## Arabidopsis thaliana DM2 domain-containing protein (At2g14880)

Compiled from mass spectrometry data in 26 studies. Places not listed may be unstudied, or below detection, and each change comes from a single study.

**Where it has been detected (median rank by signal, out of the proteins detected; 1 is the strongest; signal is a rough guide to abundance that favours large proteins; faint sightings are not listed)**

  dry seed | rank 560 of 2800 (1 study)
  shoot | rank 890 of 6000 (3 studies, 710 to 1700)
  rosette | rank 1000 of 4600 (2 studies, 800 to 1200)
  seedling | rank 1100 of 4300 (9 studies, middle half 820 to 2000)
  seed | rank 570 of 1000 (1 study)
  whole plant | rank 1400 of 4500 (4 studies, 1400 to 1800)
  leaf | rank 1300 of 3000 (3 studies, 790 to 2300)
  leaf epidermis (Arabidopsis thaliana with Fusarium graminearum) | rank 2300 of 3600 (1 study)
  root | rank 3600 of 7100 (4 studies, 1800 to 4200)

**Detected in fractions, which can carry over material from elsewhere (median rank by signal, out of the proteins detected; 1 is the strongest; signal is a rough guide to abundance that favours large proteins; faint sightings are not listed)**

  shoot, thylakoids | rank 450 of 2600 (1 study)

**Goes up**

  shoots of Arabidopsis thaliana seedlings; 48 h phosphate resupply vs continued phosphate starvation: 1.6x (n=4)

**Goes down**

  rof1 rof2 double mutant Arabidopsis thaliana seedlings vs wild-type Arabidopsis thaliana seedlings; rof1 rof2 double mutant vs wild type, both at 22 °C: 2.2x (n=3)
  Arabidopsis thaliana Col-0 plants; carbon starvation vs control with carbon: 2x (n=4)
  Arabidopsis thaliana Col-0 plants; nitrogen starvation vs control with nitrogen: 6.2x (n=4)
  Arabidopsis thaliana plants; carbon starvation vs control with carbon, in atg5 knockout: 2x (n=4)
  Arabidopsis thaliana plants; nitrogen starvation vs control with nitrogen, in atg5 knockout: 7.7x (n=4); this study has 2 more such comparisons